# Os03g0129900 NADH dehydrogenase [ubiquinone] 1 beta subcomplex subunit 7, Oryza sativa

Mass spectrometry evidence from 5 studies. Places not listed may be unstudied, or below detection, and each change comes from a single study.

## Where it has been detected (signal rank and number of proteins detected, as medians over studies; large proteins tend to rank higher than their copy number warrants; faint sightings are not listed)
- cultured cells: rank 1200 of 1900 (1 study)
- leaf: rank 2500 of 7700 (2 studies, 1400 to 3600)
- seedling: rank 2400 of 4200 (1 study)
- seed: rank 3200 of 6000 (1 study)

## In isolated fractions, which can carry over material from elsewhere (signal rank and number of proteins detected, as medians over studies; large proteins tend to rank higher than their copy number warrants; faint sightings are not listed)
- shoot, extracellular vesicles (Oryza sativa with Rhizoctonia solani): rank 800 of 3300 (1 study)
- shoot, extracellular vesicles: rank 940 of 3900 (1 study)